**NCU09732, acetyl-CoA C-acetyltransferase, Neurospora crassa**

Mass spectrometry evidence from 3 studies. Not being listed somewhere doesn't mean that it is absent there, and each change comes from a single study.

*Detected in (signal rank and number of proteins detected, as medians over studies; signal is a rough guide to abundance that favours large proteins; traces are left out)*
  conidia; #290 of 3600 (1 study)
  mycelium; #750 of 3600 (1 study)
  cultured cells; #1400 of 3200 (2 studies, 1200 to 1600)